ATP synthase subunit b (atpF), Staphylococcus aureus

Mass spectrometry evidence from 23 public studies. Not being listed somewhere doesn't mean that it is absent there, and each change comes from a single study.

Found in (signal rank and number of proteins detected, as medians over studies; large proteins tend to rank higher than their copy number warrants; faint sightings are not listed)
- cultured cells: no. 280 of 1300 (21 studies, middle half 210 to 390)

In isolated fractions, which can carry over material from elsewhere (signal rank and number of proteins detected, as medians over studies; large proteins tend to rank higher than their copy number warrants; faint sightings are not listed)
- cultured cells, cell surface: no. 150 of 750 (1 study)
- cultured cells, cytoplasm: no. 190 of 730 (1 study)

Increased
- Stk1 (pknB) disruption vs control sdrE disruption [Staphylococcus aureus USA300 JE2 transposon mutants grown overnight in Todd Hewitt broth]: 1.8x (n=4)
- TiO2 nanotube surface vs plain 3D-printed titanium surface [Staphylococcus aureus NCTC 8325 bacteria adhered to 3D-printed Ti-6Al-4V ELI surfaces for 8 h]: 1.7x (n=3)

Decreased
- xdrA mutant vs wild type, mid-exponential phase (5 h) [secreted proteins (TCA-precipitated culture supernatant) of Staphylococcus aureus USA300 LAC grown in TSB for 5 h]: quantified only in WT 5 h (n=3)
- 500 µM 2,2-dipyridyl (6 h) vs untreated [Staphylococcus aureus USA300 LAC wild-type cells grown in TSB]: 1.5x (n=3)
- 6 h vs 3 h of growth [secreted proteins from Staphylococcus aureus USA300 LAC cultures grown in TSB]: 1.7x (n=4)

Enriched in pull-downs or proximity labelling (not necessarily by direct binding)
- ABP2 probe (5 uM) vs DMSO [activity-based probe pull-downs from Staphylococcus aureus cells]: 2.7x (n=3)
- ABP4 probe (5 uM) vs DMSO [activity-based probe pull-downs from Staphylococcus aureus cells]: 2.1x (n=3)